Proximity proteome of SMN in human HEK293T cells by BioID

SMN, the protein lost or mutated in spinal muscular atrophy, was fused to the promiscuous biotin ligase BirA and expressed in human HEK293T cells under doxycycline control. After biotin was added, biotinylated proteins near the fusion were captured on streptavidin beads and identified by mass spectrometry. Cells expressing BirA alone serve as the background control. SMN assembles the Sm core of spliceosomal snRNPs together with the Gemin proteins and concentrates in nuclear Cajal bodies.

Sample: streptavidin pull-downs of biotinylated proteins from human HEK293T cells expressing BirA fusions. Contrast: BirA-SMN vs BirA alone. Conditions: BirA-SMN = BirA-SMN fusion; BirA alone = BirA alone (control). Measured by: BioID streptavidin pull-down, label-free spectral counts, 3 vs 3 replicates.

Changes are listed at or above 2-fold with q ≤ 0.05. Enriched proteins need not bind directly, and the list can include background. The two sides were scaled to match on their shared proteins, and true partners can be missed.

Of 2205 proteins tested, 41 were enriched.

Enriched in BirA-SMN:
Survival motor neuron protein (SMN1): 24-fold, 3/3 agree; Probable ATP-dependent RNA helicase DDX20 (DDX20): 21-fold, 3/3 agree; Protein PAT1 homolog 1 (PATL1): 19-fold, 3/3 agree; HC56 (Q9HBB9): 16-fold, 3/3 agree; Gem-associated protein 2 (GEMIN2): 14-fold, 3/3 agree; NCK-interacting protein with SH3 domain (NCKIPSD): 11-fold, 3/3 agree; Transport and Golgi organization protein 1 homolog (MIA3): 10-fold, 3/3 agree; Ubiquitin carboxyl-terminal hydrolase 9X (USP9X): 10-fold, 3/3 agree; Target of EGR1 protein 1 (TOE1): 8.6-fold, 3/3 agree; GTP-binding protein 1 (GTPBP1): 8.3-fold, 3/3 agree; Small nuclear ribonucleoprotein Sm D1 (SNRPD1): 8-fold, 3/3 agree; Trimethylguanosine synthase (TGS1): 7.5-fold, 3/3 agree; Melanoma-associated antigen D1 (MAGED1): 7.5-fold, 3/3 agree; RNA-binding protein FXR1 (FXR1): 7-fold, 3/3 agree; Small nuclear ribonucleoprotein Sm D2 (SNRPD2): 6.5-fold, 3/3 agree; Focadhesin (FOCAD): 6.4-fold, 3/3 agree; Leukocyte receptor cluster member 8 (LENG8): 6.1-fold, 3/3 agree; Trinucleotide repeat containing 6B, isoform CRA_b (TNRC6B): 5.8-fold, 3/3 agree; U1 small nuclear ribonucleoprotein 70 kDa (SNRNP70): 5.8-fold, 3/3 agree; Coilin (COIL): 5.5-fold, 3/3 agree; Protein PML (PML): 5.2-fold, 3/3 agree; OTU domain-containing protein 4 (OTUD4): 5-fold, 3/3 agree; Small nuclear ribonucleoprotein-associated proteins B and B' (SNRPB/SNRPN): 4.6-fold, 3/3 agree.
E3 ubiquitin-protein ligase ZNF598 (ZNF598): 4.5-fold, 3/3 agree; Gem-associated protein 5 (GEMIN5): 4.4-fold, 3/3 agree; Serine-threonine kinase receptor-associated protein (STRAP): 4.3-fold, 3/3 agree; BTB/POZ domain-containing protein KCTD12 (KCTD12): 4.1-fold, 3/3 agree; Bcl-2-associated transcription factor 1 (BCLAF1): 3-fold, 3/3 agree; 5'-3' exoribonuclease 1 (XRN1): 2.8-fold, 3/3 agree; DNA repair protein RAD50 (RAD50): 2.8-fold, 3/3 agree; Nucleolar protein 56 (NOP56): 2.8-fold, 3/3 agree; Ubiquitin-associated protein 2-like (UBAP2L): 2.7-fold, 3/3 agree; GRB10-interacting GYF protein 2 (GIGYF2): 2.5-fold, 3/3 agree; Thyroid hormone receptor-associated protein 3 (THRAP3): 2.4-fold, 3/3 agree; Ankyrin repeat and KH domain-containing protein 1 (ANKHD1): 2.3-fold, 3/3 agree; Propionyl-CoA carboxylase alpha chain, mitochondrial (PCCA): 2-fold, 3/3 agree.

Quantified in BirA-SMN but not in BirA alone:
Gem-associated protein 8 (GEMIN8): 3/3 replicates; Cell death regulator Aven (AVEN): 3/3 replicates; E3 ubiquitin-protein ligase DZIP3 (DZIP3): 3/3 replicates; Telomerase-binding protein EST1A (SMG6): 3/3 replicates; Gem-associated protein 6 (GEMIN6): 3/3 replicates.

The SMN bait and core members of the SMN complex, including DDX20 (Gemin3), GEMIN2, GEMIN5, GEMIN6, GEMIN8 and STRAP, rank among the most enriched, alongside Sm proteins (SNRPD1, SNRPD2, SNRPB) and the Cajal body proteins coilin and TGS1. A second group comprises mRNA decay and translational repression factors such as PATL1, XRN1, TNRC6B, GIGYF2, ZNF598 and the fragile X-related protein FXR1. Proximity labelling marks neighbours within a short radius, so enriched proteins are not necessarily direct binders.